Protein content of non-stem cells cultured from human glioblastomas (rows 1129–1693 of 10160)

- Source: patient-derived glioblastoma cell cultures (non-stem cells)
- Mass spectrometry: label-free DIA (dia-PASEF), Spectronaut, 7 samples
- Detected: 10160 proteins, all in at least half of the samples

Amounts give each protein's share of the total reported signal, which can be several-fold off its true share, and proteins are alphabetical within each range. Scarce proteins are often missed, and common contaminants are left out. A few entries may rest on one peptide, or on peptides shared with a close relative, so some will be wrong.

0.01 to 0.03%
AP2-associated protein kinase 1 (AAK1); Phospholipid-transporting ATPase ABCA3 (ABCA3); ATP-binding cassette sub-family F member 1 (ABCF1); Lysophosphatidylserine lipase ABHD12 (ABHD12); 3-ketoacyl-CoA thiolase, mitochondrial (ACAA2); Acetyl-CoA acetyltransferase, cytosolic (ACAT2); Acyl-coenzyme A thioesterase 9, mitochondrial (ACOT9); Beta-centractin (ACTR1B); Aminoacylase-1 (ACY1); Adenosine deaminase (ADA); Double-stranded RNA-specific adenosine deaminase (ADAR); Alpha-adducin (ADD1); Gamma-adducin (ADD3); Adenosylhomocysteinase 3 (AHCYL2); Axin interactor, dorsalization-associated protein (AIDA); Adenylate kinase isoenzyme 1 (AK1); Adenylate kinase isoenzyme 5 (AK5); Proline-rich AKT1 substrate 1 (AKT1S1); Delta-aminolevulinic acid dehydratase (ALAD); Delta-1-pyrroline-5-carboxylate synthase (ALDH18A1); Aldehyde dehydrogenase X, mitochondrial (ALDH1B1); Alpha-aminoadipic semialdehyde dehydrogenase (ALDH7A1); Fructose-bisphosphate aldolase C (ALDOC); AMP deaminase 2 (AMPD2); Aminopeptidase N (ANPEP); AP-1 complex subunit mu-1 (AP1M1); AP-2 complex subunit alpha-2 (AP2A2).
Gamma-secretase subunit APH-1B (APH1B); Apolipoprotein L2 (APOL2); Arf-GAP with Rho-GAP domain, ANK repeat and PH domain-containing protein 1 (ARAP1); ADP-ribosylation factor 5 (ARF5); ADP-ribosylation factor 6 (ARF6); ADP-ribosylation factor GTPase-activating protein 1 (ARFGAP1); Arfaptin-1 (ARFIP1); Rho GTPase-activating protein 17 (ARHGAP17); Rho guanine nucleotide exchange factor 2 (ARHGEF2); ADP-ribosylation factor-like protein 2 (ARL2); ADP-ribosylation factor-like protein 6-interacting protein 1 (ARL6IP1); LisH domain-containing protein ARMC9 (ARMC9); Armadillo repeat-containing X-linked protein 3 (ARMCX3); Actin-related protein 2/3 complex subunit 1A (ARPC1A); Arylsulfatase A (ARSA); Arylsulfatase B (ARSB); Activating signal cointegrator 1 complex subunit 1 (ASCC1); ATPase family AAA domain-containing protein 3A (ATAD3A); Endoplasmic reticulum transmembrane helix translocase (ATP13A1); Sodium/potassium-transporting ATPase subunit beta-1 (ATP1B1); Sodium/potassium-transporting ATPase subunit beta-3 (ATP1B3); ATP synthase F(1) complex subunit gamma, mitochondrial (ATP5F1C); V-type proton ATPase subunit D (ATP6V1D); V-type proton ATPase subunit E 1 (ATP6V1E1); V-type proton ATPase subunit F (ATP6V1F); BAG family molecular chaperone regulator 2 (BAG2); Apoptosis regulator BAX (BAX).
B-cell receptor-associated protein 31 (BCAP31); Biglycan (BGN); Protein BRICK1 (BRK1); Transcription factor BTF3 (BTF3); Mitotic checkpoint protein BUB3 (BUB3); eIF5-mimic protein 2 (BZW1); UPF0696 protein C11orf68 (C11orf68); Uncharacterized protein C11orf96 (C11orf96); Calcyclin-binding protein (CACYBP); Caspase-3 (CASP3); Caveolae-associated protein 2 (CAVIN2); Cell cycle and apoptosis regulator protein 2 (CCAR2); G2/mitotic-specific cyclin-B3 (CCNB3); CD2-associated protein (CD2AP); Cadherin-11 (CDH11); Cadherin-2 (CDH2); CDP-diacylglycerol--inositol 3-phosphatidyltransferase (CDIPT); Charged multivesicular body protein 4b (CHMP4B); Anamorsin (CIAPIN1); Cold-inducible RNA-binding protein (CIRBP); CDGSH iron-sulfur domain-containing protein 2 (CISD2); Carboxymethylenebutenolidase homolog (CMBL); Cardiomyopathy-associated protein 5 (CMYA5); CCHC-type zinc finger nucleic acid binding protein (CNBP); CCR4-NOT transcription complex subunit 1 (CNOT1); 2',3'-cyclic-nucleotide 3'-phosphodiesterase (CNP); Protein canopy homolog 2 (CNPY2).
Bifunctional coenzyme A synthase (COASY); Cordon-bleu protein-like 1 (COBLL1); Conserved oligomeric Golgi complex subunit 5 (COG5); Collagen alpha-1(III) chain (COL3A1); Collagen alpha-2(IV) chain (COL4A2); Collagen alpha-1(V) chain (COL5A1); Collagen alpha-2(V) chain (COL5A2); COP9 signalosome complex subunit 8 (COPS8); Coactosin-like protein (COTL1); Copine-5 (CPNE5); Serine/threonine-protein phosphatase CPPED1 (CPPED1); Carboxypeptidase Q (CPQ); Cleavage and polyadenylation specificity factor subunit 6 (CPSF6); Cysteine-rich protein 2 (CRIP2); Crk-like protein (CRKL); Tyrosine-protein kinase CSK (CSK); Casein kinase II subunit alpha (CSNK2A1); Casein kinase II subunit beta (CSNK2B); Lysosomal protective protein (CTSA); Cullin-3 (CUL3); Cullin-4A (CUL4A); Cullin-4B (CUL4B); Cytochrome c1, heme protein, mitochondrial (CYC1); Lanosterol 14-alpha demethylase (CYP51A1); Dynactin subunit 1 (DCTN1); Dynactin subunit 3 (DCTN3); N(G),N(G)-dimethylarginine dimethylaminohydrolase 1 (DDAH1).
Putative hydrolase DDAH2 (DDAH2); DDRGK domain-containing protein 1 (DDRGK1); Putative ATP-dependent DNA helicase DDX11-like protein 8 (DDX11L8); ATP-dependent RNA helicase DDX19A (DDX19A); 2,4-dienoyl-CoA reductase [(3E)-enoyl-CoA-producing], mitochondrial (DECR1); 7-dehydrocholesterol reductase (DHCR7); Protein diaphanous homolog 1 (DIAPH1); Disks large homolog 3 (DLG3); DnaJ homolog subfamily A member 2 (DNAJA2); DnaJ homolog subfamily C member 10 (DNAJC10); DnaJ homolog subfamily C member 13 (DNAJC13); Aspartyl aminopeptidase (DNPEP); Dedicator of cytokinesis protein 11 (DOCK11); Dystonin (DST); Deoxyuridine 5'-triphosphate nucleotidohydrolase, mitochondrial (DUT); Delta(3,5)-Delta(2,4)-dienoyl-CoA isomerase, mitochondrial (ECH1); Proteasome adapter and scaffold protein ECM29 (ECPAS); Enhancer of mRNA-decapping protein 4 (EDC4); EGF-like repeat and discoidin I-like domain-containing protein 3 (EDIL3); Early endosome antigen 1 (EEA1); EF-hand domain-containing protein D2 (EFHD2); 116 kDa U5 small nuclear ribonucleoprotein component (EFTUD2); EH domain-containing protein 1 (EHD1); Translation initiation factor eIF2B subunit alpha (EIF2B1); Translation initiation factor eIF2B subunit delta (EIF2B4); Translation initiation factor eIF2B subunit epsilon (EIF2B5); Eukaryotic translation initiation factor 3 subunit D (EIF3D).
Eukaryotic translation initiation factor 3 subunit H (EIF3H); Eukaryotic translation initiation factor 3 subunit I (EIF3I); Eukaryotic translation initiation factor 3 subunit K (EIF3K); Eukaryotic translation initiation factor 3 subunit L (EIF3L); Eukaryotic initiation factor 4A-II (EIF4A2); Eukaryotic translation initiation factor 5B (EIF5B); Engulfment and cell motility protein 2 (ELMO2); Echinoderm microtubule-associated protein-like 4 (EML4); Epidermal growth factor receptor substrate 15 (EPS15); Endoplasmic reticulum-Golgi intermediate compartment protein 1 (ERGIC1); ERO1-like protein alpha (ERO1A); Endoplasmic reticulum resident protein 44 (ERP44); Electron transfer flavoprotein subunit beta (ETFB); Persulfide dioxygenase ETHE1, mitochondrial (ETHE1); Limbin (EVC2); Exocyst complex component 2 (EXOC2); Exocyst complex component 7 (EXOC7); Protein NOXP20 (FAM114A1); Protein FAM98A (FAM98A); Prolyl endopeptidase FAP (FAP); FERM, ARHGEF and pleckstrin domain-containing protein 1 (FARP1); Ubiquitin-like FUBI-ribosomal protein eS30 fusion protein (FAU); Filamin-binding LIM protein 1 (FBLIM1); Fermitin family homolog 1 (FERMT1); FYVE, RhoGEF and PH domain-containing protein 1 (FGD1); FH1/FH2 domain-containing protein 1 (FHOD1); Peptidyl-prolyl cis-trans isomerase FKBP4 (FKBP4).
Peptidyl-prolyl cis-trans isomerase FKBP7 (FKBP7); Far upstream element-binding protein 3 (FUBP3); RNA-binding protein FXR1 (FXR1); Lysosomal alpha-glucosidase (GAA); Polypeptide N-acetylgalactosaminyltransferase 1 (GALNT1); Polypeptide N-acetylgalactosaminyltransferase 17 (GALNT17); Polypeptide N-acetylgalactosaminyltransferase 2 (GALNT2); Guanidinoacetate N-methyltransferase (GAMT); Glutamine amidotransferase-like class 1 domain-containing protein 3, mitochondrial (GATD3); Guanylate-binding protein 1 (GBP1); Glutamate--cysteine ligase regulatory subunit (GCLM); Elongation factor G, mitochondrial (GFM1); GRB10-interacting GYF protein 2 (GIGYF2); Golgi apparatus protein 1 (GLG1); Golgi-associated plant pathogenesis-related protein 1 (GLIPR2); Glutaredoxin-1 (GLRX); Mannose-1-phosphate guanylyltransferase regulatory subunit alpha (GMPPA); Mannose-1-phosphate guanylyltransferase catalytic subunit beta (GMPPB); Guanine nucleotide-binding protein G(z) subunit alpha (GNAZ); Guanine nucleotide-binding protein subunit beta-4 (GNB4); Guanine nucleotide-binding protein G(I)/G(S)/G(O) subunit gamma-5 (GNG5); Glucosamine-6-phosphate deaminase 1 (GNPDA1); Glucosamine 6-phosphate N-acetyltransferase (GNPNAT1); Glypican-1 (GPC1); Glycerol-3-phosphate dehydrogenase, mitochondrial (GPD2); Glutathione peroxidase 1 (GPX1); Phospholipid hydroperoxide glutathione peroxidase GPX4 (GPX4).
Growth factor receptor-bound protein 2 (GRB2); Gasdermin-E (GSDME); Glutathione S-transferase Mu 5 (GSTM5); General transcription factor II-I (GTF2I); Glycogen [starch] synthase, muscle (GYS1); Histone H1.4 (H1-4); Histone H4 (H4C1); Hydroxyacyl-coenzyme A dehydrogenase, mitochondrial (HADH); Hepatoma-derived growth factor (HDGF); Heme-binding protein 1 (HEBP1); Heme-binding protein 2 (HEBP2); 3-hydroxyisobutyrate dehydrogenase, mitochondrial (HIBADH); HIG1 domain family member 2A, mitochondrial (HIGD2A); Adenosine 5'-monophosphoramidase HINT1 (HINT1); Adenosine 5'-monophosphoramidase HINT2 (HINT2); Hexokinase-2 (HK2); Hexokinase HKDC1 (HKDC1); High mobility group protein B3 (HMGB3); Heterogeneous nuclear ribonucleoprotein H3 (HNRNPH3); Heat shock 70 kDa protein 4L (HSPA4L); Serine protease HTRA1 (HTRA1); E3 ubiquitin-protein ligase HUWE1 (HUWE1); Intercellular adhesion molecule 1 (ICAM1); Isopentenyl-diphosphate Delta-isomerase 1 (IDI1); Immediate early response 3-interacting protein 1 (IER3IP1); Cation-independent mannose-6-phosphate receptor (IGF2R); Insulin-like growth factor-binding protein 7 (IGFBP7).
Inositol monophosphatase 1 (IMPA1); Integrator complex subunit 6-like (INTS6L); Ras GTPase-activating-like protein IQGAP3 (IQGAP3); Immunity-related GTPase family Q protein (IRGQ); Integrin alpha-8 (ITGA8); Integral membrane protein 2B (ITM2B); Lysine-specific demethylase 2A (KDM2A); Alpha-ketoglutarate dehydrogenase component 4 (KGD4); KH domain-containing, RNA-binding, signal transduction-associated protein 1 (KHDRBS1); Kinesin light chain 2 (KLC2); Importin subunit alpha-4 (KPNA3); Laminin subunit beta-2 (LAMB2); Lysosome-associated membrane glycoprotein 2 (LAMP2); Ragulator complex protein LAMTOR2 (LAMTOR2); Lysosomal-associated transmembrane protein 4A (LAPTM4A); Phosphatidylcholine-sterol acyltransferase (LCAT); Galectin-3-binding protein (LGALS3BP); LIM and senescent cell antigen-like-containing domain protein 2 (LIMS2); Lamin-B1 (LMNB1); Leiomodin-1 (LMOD1); Endoplasmic reticulum junction formation protein lunapark (LNPK); Prolow-density lipoprotein receptor-related protein 1 (LRP1); Leucine-rich repeat-containing protein 40 (LRRC40); Leucine-rich repeat flightless-interacting protein 1 (LRRFIP1); Leucine-rich repeat serine/threonine-protein kinase 1 (LRRK1); E3 ubiquitin-protein ligase LRSAM1 (LRSAM1); Protein LSM12 (LSM12).
U6 snRNA-associated Sm-like protein LSm5 (LSM5); Lanosterol synthase (LSS); Acyl-protein thioesterase 1 (LYPLA1); Microtubule-associated protein 1 light chain 3 beta 2 (MAP1LC3B2/MAP1LC3B); Microtubule-associated protein 1S (MAP1S); Dual specificity mitogen-activated protein kinase kinase 3 (MAP2K3); MAP7 domain-containing protein 1 (MAP7D1); MARCKS-related protein (MARCKSL1); Methionine adenosyltransferase 2 subunit beta (MAT2B); DNA replication licensing factor MCM5 (MCM5); Protein MEMO1 (MEMO1); LRP chaperone MESD (MESD); Lactadherin (MFGE8); Monoglyceride lipase (MGLL); [F-actin]-monooxygenase MICAL1 (MICAL1); [F-actin]-monooxygenase MICAL3 (MICAL3); MICOS complex subunit MIC13 (MICOS13); MMS19 nucleotide excision repair protein homolog (MMS19); Myosin phosphatase Rho-interacting protein (MPRIP); Mitochondrial carrier homolog 2 (MTCH2); Matrix-remodeling-associated protein 5 (MXRA5); Myb-binding protein 1A (MYBBP1A); Myeloid-derived growth factor (MYDGF); Myosin light chain kinase, smooth muscle (MYLK); Unconventional myosin-X (MYO10); Unconventional myosin-Ie (MYO1E); N-alpha-acetyltransferase 10 (NAA10).
NEDD8-activating enzyme E1 regulatory subunit (NAE1); Gamma-soluble NSF attachment protein (NAPG); Nuclear autoantigenic sperm protein (NASP); Neurocalcin-delta (NCALD); Neurochondrin (NCDN); BOS complex subunit NCLN (NCLN); Nuclear receptor corepressor 2 (NCOR2); NEDD4 family-interacting protein 1 (NDFIP1); NADH dehydrogenase [ubiquinone] 1 alpha subcomplex subunit 10, mitochondrial (NDUFA10); NADH dehydrogenase [ubiquinone] 1 alpha subcomplex subunit 12 (NDUFA12); NADH dehydrogenase [ubiquinone] 1 beta subcomplex subunit 6 (NDUFB6); NADH dehydrogenase [ubiquinone] 1 beta subcomplex subunit 9 (NDUFB9); NADH dehydrogenase [ubiquinone] iron-sulfur protein 2, mitochondrial (NDUFS2); NADH dehydrogenase [ubiquinone] flavoprotein 2, mitochondrial (NDUFV2); Adaptin ear-binding coat-associated protein 2 (NECAP2); NHL repeat-containing protein 2 (NHLRC2); NACHT, LRR and PYD domains-containing protein 2 (NLRP2); Glycylpeptide N-tetradecanoyltransferase 1 (NMT1); Nuclear protein localization protein 4 homolog (NPLOC4); Nucleoplasmin-3 (NPM3); RNA cytosine C(5)-methyltransferase NSUN2 (NSUN2); 5'-nucleotidase (NT5E); Nuclear pore complex protein Nup214 (NUP214); Nuclear pore complex protein Nup93 (NUP93); OCIA domain-containing protein 1 (OCIAD1); Protein O-GlcNAcase (OGA); Oxysterol-binding protein 1 (OSBP).
Oxysterol-binding protein-related protein 8 (OSBPL8); Ubiquitin thioesterase OTUB1 (OTUB1); Endoplasmic reticulum protein SC65 (P3H4); Platelet-activating factor acetylhydrolase IB subunit alpha1 (PAFAH1B3); Serine/threonine-protein kinase PAK 2 (PAK2); Bifunctional 3'-phosphoadenosine 5'-phosphosulfate synthase 2 (PAPSS2); Pre-B-cell leukemia transcription factor-interacting protein 1 (PBXIP1); Poly(rC)-binding protein 3 (PCBP3); Phosphoenolpyruvate carboxykinase [GTP], mitochondrial (PCK2); Protein-L-isoaspartate(D-aspartate) O-methyltransferase (PCMT1); Programmed cell death protein 10 (PDCD10); Pyruvate dehydrogenase E1 component subunit beta, mitochondrial (PDHB); PDZ and LIM domain protein 2 (PDLIM2); Pyridoxal-dependent decarboxylase domain-containing protein 1 (PDXDC1); Prefoldin subunit 1 (PFDN1); Prefoldin subunit 6 (PFDN6); Phosphopentomutase (PGM2); Glucose 1,6-bisphosphate synthase (PGM2L1); Phosphatidylinositol 4-kinase type 2-alpha (PI4K2A); E3 SUMO-protein ligase PIAS4 (PIAS4); GPI-anchor transamidase (PIGK); GPI ethanolamine phosphate transferase 3, catalytic subunit (PIGO); GPI-anchor transamidase component PIGS (PIGS); Presequence protease, mitochondrial (PITRM1); Serine/threonine-protein kinase N2 (PKN2); Phospholipase A-2-activating protein (PLAA); Putative phospholipase B-like 2 (PLBD2).
Proteolipid protein 2 (PLP2); Protein PML (PML); Podocalyxin (PODXL); GDP-fucose protein O-fucosyltransferase 1 (POFUT1); GDP-fucose protein O-fucosyltransferase 2 (POFUT2); Liprin-beta-1 (PPFIBP1); Liprin-beta-2 (PPFIBP2); Peptidyl-prolyl cis-trans isomerase C (PPIC); Serine/threonine-protein phosphatase PP1-beta catalytic subunit (PPP1CB); Serine/threonine-protein phosphatase 2A catalytic subunit beta isoform (PPP2CB); Serine/threonine-protein phosphatase 2A 55 kDa regulatory subunit B alpha isoform (PPP2R2A); Serine/threonine-protein phosphatase 4 catalytic subunit (PPP4C); Serine/threonine-protein phosphatase 5 (PPP5C); Serine/threonine-protein phosphatase 6 catalytic subunit (PPP6C); Palmitoyl-protein thioesterase 1 (PPT1); PRA1 family protein 2 (PRAF2); Lysosomal Pro-X carboxypeptidase (PRCP); cAMP-dependent protein kinase catalytic subunit alpha (PRKACA); cAMP-dependent protein kinase catalytic subunit beta (PRKACB); cAMP-dependent protein kinase type I-alpha regulatory subunit (PRKAR1A); Pre-mRNA-processing factor 19 (PRPF19); Protein PRRC2C (PRRC2C); Peroxiredoxin-like 2A (PRXL2A); Proteasome subunit beta type-6 (PSMB6); 26S proteasome non-ATPase regulatory subunit 12 (PSMD12); 26S proteasome non-ATPase regulatory subunit 13 (PSMD13); 26S proteasome non-ATPase regulatory subunit 6 (PSMD6).
Proteasome activator complex subunit 3 (PSME3); Proteasome inhibitor PI31 subunit (PSMF1); Paraspeckle component 1 (PSPC1); Prostacyclin synthase (PTGIS); Tyrosine-protein phosphatase non-receptor type 23 (PTPN23); Putative peptidyl-tRNA hydrolase PTRHD1 (PTRHD1); Pituitary tumor-transforming gene 1 protein-interacting protein (PTTG1IP); Glycogen phosphorylase, liver form (PYGL); Uncharacterized protein FLJ45252 (Q6ZSR9); Dihydropteridine reductase (QDPR); Ras-related protein Rab-13 (RAB13); Ras-related protein Rab-1A (RAB1A); Ras-related protein Rab-23 (RAB23); Ras-related protein Rab-32 (RAB32); Rab3 GTPase-activating protein non-catalytic subunit (RAB3GAP2); Ras-related protein Rab-6A (RAB6A); UV excision repair protein RAD23 homolog A (RAD23A); Ankycorbin (RAI14); Ran-specific GTPase-activating protein (RANBP1); Ran GTPase-activating protein 1 (RANGAP1); Rap1 GTPase-GDP dissociation stimulator 1 (RAP1GDS1); Ras-associated and pleckstrin homology domains-containing protein 1 (RAPH1); RNA-binding protein 14 (RBM14); RNA-binding motif protein, X chromosome (RBMX); Regulator of chromosome condensation (RCC1); Protein RCC2 (RCC2); Reticulocalbin-3 (RCN3).
Receptor expression-enhancing protein 5 (REEP5); Reticulophagy regulator 3 (RETREG3); Oligoribonuclease, mitochondrial (REXO2); Rho-related GTP-binding protein RhoG (RHOG); Regulator of microtubule dynamics protein 3 (RMDN3); E3 ubiquitin-protein ligase RNF213 (RNF213); Aminopeptidase RNPEPL1 (RNPEPL1); RNA-binding protein RO60 (RO60); Roundabout homolog 2 (ROBO2); Large ribosomal subunit protein eL43 (RPL37A); Small ribosomal subunit protein eS21 (RPS21); Small ribosomal subunit protein eS27 (RPS27); Ras-related protein R-Ras (RRAS); RUN and FYVE domain-containing protein 1 (RUFY1); RuvB-like 2 (RUVBL2); Protein S100-A16 (S100A16); Phosphatidylinositol-3-phosphatase SAC1 (SACM1L); SUMO-activating enzyme subunit 1 (SAE1); Deoxynucleoside triphosphate triphosphohydrolase SAMHD1 (SAMHD1); Secretory carrier-associated membrane protein 1 (SCAMP1); Saccharopine dehydrogenase-like oxidoreductase (SCCPDH); Sec1 family domain-containing protein 1 (SCFD1); N-terminal kinase-like protein (SCYL1); Syndecan-2 (SDC2); Syntenin-1 (SDCBP); Succinate dehydrogenase [ubiquinone] flavoprotein subunit, mitochondrial (SDHA); Protein transport protein Sec16A (SEC16A).
Protein transport protein Sec23B (SEC23B); SEC23-interacting protein (SEC23IP); Protein transport protein Sec24A (SEC24A); Ethanolaminephosphotransferase 1 (SELENOI); Plasminogen activator inhibitor 1 (SERPINE1); Splicing factor 3B subunit 1 (SF3B1); Small glutamine-rich tetratricopeptide repeat-containing protein alpha (SGTA); Small glutamine-rich tetratricopeptide repeat-containing protein beta (SGTB); Endophilin-B1 (SH3GLB1); Superkiller complex protein 2 (SKIC2); Superkiller complex protein 3 (SKIC3); Tricarboxylate transport protein, mitochondrial (SLC25A1); Mitochondrial 2-oxoglutarate/malate carrier protein (SLC25A11); Mitochondrial adenyl nucleotide antiporter SLC25A24 (SLC25A24); Proton-coupled zinc antiporter SLC30A1 (SLC30A1); Sodium bicarbonate cotransporter 3 (SLC4A7); Large neutral amino acids transporter small subunit 1 (SLC7A5); Mothers against decapentaplegic homolog 2 (SMAD2); Sphingomyelin phosphodiesterase (SMPD1); SNARE-associated protein Snapin (SNAPIN); U1 small nuclear ribonucleoprotein 70 kDa (SNRNP70); Small nuclear ribonucleoprotein-associated proteins B and B' (SNRPB); Small nuclear ribonucleoprotein Sm D1 (SNRPD1); NHP2-like protein 1 (SNU13); Transcription factor SOX-13 (SOX13); Signal peptidase complex subunit 1 (SPCS1); Protein spinster homolog 1 (SPNS1).
Serine palmitoyltransferase 1 (SPTLC1); Signal recognition particle subunit SRP54 (SRP54); Sushi repeat-containing protein SRPX2 (SRPX2); Serine/arginine repetitive matrix protein 2 (SRRM2); Serrate RNA effector molecule homolog (SRRT); Serine/arginine-rich splicing factor 11 (SRSF11); Serine/arginine-rich splicing factor 9 (SRSF9); FACT complex subunit SSRP1 (SSRP1); Signal transducing adapter molecule 1 (STAM); Signal transducer and activator of transcription 3 (STAT3); Stromal interaction molecule 1 (STIM1); Serine/threonine-protein kinase 24 (STK24); Dolichyl-diphosphooligosaccharide--protein glycosyltransferase subunit STT3B (STT3B); E3 ubiquitin-protein ligase CHIP (STUB1); Succinate--CoA ligase [ADP/GDP-forming] subunit alpha, mitochondrial (SUCLG1); Succinate--CoA ligase [GDP-forming] subunit beta, mitochondrial (SUCLG2); Synapse-associated protein 1 (SYAP1); Antigen peptide transporter 1 (TAP1); Tapasin (TAPBP); Tax1-binding protein 3 (TAX1BP3); TBC1 domain family member 15 (TBC1D15); Tryptophan 2,3-dioxygenase (TDO2); Protein TFG (TFG); Thrombospondin-1 (THBS1); Probable tRNA(His) guanylyltransferase (THG1L); Thyroid hormone receptor-associated protein 3 (THRAP3); Mitochondrial import inner membrane translocase subunit TIM44 (TIMM44).
Mitochondrial import inner membrane translocase subunit TIM50 (TIMM50); TIP41-like protein (TIPRL); Tight junction protein 1 (TJP1); Transducin-like enhancer protein 2 (TLE2); Transmembrane emp24 domain-containing protein 2 (TMED2); Transmembrane emp24 domain-containing protein 7 (TMED7); Transmembrane emp24 domain-containing protein 9 (TMED9); Transmembrane protein 115 (TMEM115); Tropomodulin-3 (TMOD3); Protein O-mannosyl-transferase TMTC3 (TMTC3); Tenascin (TNC); Transportin-2 (TNPO2); Transportin-3 (TNPO3); Tensin-1 (TNS1); Mitochondrial import receptor subunit TOM22 homolog (TOMM22); Mitochondrial import receptor subunit TOM70 (TOMM70); DNA topoisomerase 1 (TOP1); Tripeptidyl-peptidase 2 (TPP2); Translocating chain-associated membrane protein 1 (TRAM1); Trafficking protein particle complex subunit 3 (TRAPPC3); E3 ubiquitin-protein ligase TRIP12 (TRIP12); Tetraspanin-15 (TSPAN15); Tetratricopeptide repeat protein 1 (TTC1); Tubulin--tyrosine ligase-like protein 12 (TTLL12); Tubulin beta-3 chain (TUBB3); Tubulin beta-4A chain (TUBB4A); UDP-N-acetylhexosamine pyrophosphorylase (UAP1).
Ubiquitin-like modifier-activating enzyme 6 (UBA6); Ubiquitin-protein ligase E3A (UBE3A); UBX domain-containing protein 4 (UBXN4); Ubiquitin carboxyl-terminal hydrolase isozyme L3 (UCHL3); E3 UFM1-protein ligase 1 (UFL1); Ubiquitin-fold modifier 1 (UFM1); Uridine 5'-monophosphate synthase (UMPS); Protein unc-45 homolog A (UNC45A); Putative cytochrome b-c1 complex subunit Rieske-like protein 1 (UQCRFS1P1); Uroporphyrinogen decarboxylase (UROD); Synaptic vesicle membrane protein VAT-1 homolog-like (VAT1L); Vacuolar ATPase assembly integral membrane protein VMA21 (VMA21); Vacuolar protein sorting-associated protein 26A (VPS26A); Vacuolar protein sorting-associated protein 29 (VPS29); Vacuolar protein sorting-associated protein 45 (VPS45); von Willebrand factor A domain-containing protein 5B2 (VWA5B2); WASH complex subunit 3 (WASHC3); WASH complex subunit 4 (WASHC4); WW domain-binding protein 2 (WBP2); Methylosome protein WDR77 (WDR77); Exportin-1 (XPO1); 5'-3' exoribonuclease 2 (XRN2); Protein YIPF5 (YIPF5); Zinc finger CCCH-type antiviral protein 1 (ZC3HAV1).

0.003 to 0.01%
Long-chain-fatty-acid--CoA ligase 4 (ACSL4); A-kinase anchor protein 6 (AKAP6); Aldehyde dehydrogenase family 16 member A1 (ALDH16A1); Rho guanine nucleotide exchange factor 6 (ARHGEF6); Bcl-2-like protein 13 (BCL2L13); Complement C4-A (C4A); Calpain-5 (CAPN5); CCN family member 2 (CCN2); CD9 antigen (CD9).
Dynamin-3 (DNM3); Developmentally-regulated GTP-binding protein 1 (DRG1); Dual specificity protein phosphatase 3 (DUSP3); Endothelin-converting enzyme 1 (ECE1); Eukaryotic translation initiation factor 1 (EIF1); Endoplasmic reticulum lectin 1 (ERLEC1); Erlin-1 (ERLIN1); Flap endonuclease 1 (FEN1); Tissue alpha-L-fucosidase (FUCA1).
Ras GTPase-activating protein-binding protein 2 (G3BP2); Glutamate--cysteine ligase catalytic subunit (GCLC); Golgin subfamily A member 4 (GOLGA4); Glycogen synthase kinase-3 beta (GSK3B); Glycogenin-1 (GYG1); Very-long-chain (3R)-3-hydroxyacyl-CoA dehydratase 2 (HACD2); Gamma-interferon-inducible protein 16 (IFI16); Interleukin enhancer-binding factor 2 (ILF2); KN motif and ankyrin repeat domain-containing protein 2 (KANK2).
Kinesin light chain 4 (KLC4); Importin subunit alpha-3 (KPNA4); Lethal(2) giant larvae protein homolog 1 (LLGL1); Leucyl-cystinyl aminopeptidase (LNPEP); ATP synthase F(0) complex subunit 8 (MT-ATP8); Alpha-N-acetylgalactosaminidase (NAGA); Neurolysin, mitochondrial (NLN); Nuclear receptor-binding protein (NRBP1); Dynamin-like GTPase OPA1, mitochondrial (OPA1).
2',5'-phosphodiesterase 12 (PDE12); Phosphatase and actin regulator 2 (PHACTR2); Phosphatidylinositol transfer protein alpha isoform (PITPNA); Patatin-like phospholipase domain-containing protein 6 (PNPLA6); Guanine nucleotide-exchange factor SEC12 (PREB); Proteasome subunit beta type-9 (PSMB9); Rab3 GTPase-activating protein catalytic subunit (RAB3GAP1); Antiviral innate immune response receptor RIG-I (RIGI); Protein S100-A4 (S100A4).
Electrogenic aspartate/glutamate antiporter SLC25A12, mitochondrial (SLC25A12); Signal recognition particle 19 kDa protein (SRP19); Metalloreductase STEAP3 (STEAP3); TBC1 domain family member 17 (TBC1D17); Fructose-2,6-bisphosphatase TIGAR (TIGAR); Transmembrane 9 superfamily member 4 (TM9SF4); Transmembrane protein 214 (TMEM214); Triple functional domain protein (TRIO); Ubiquitin-related modifier 1 (URM1).
Protein YIPF2 (YIPF2).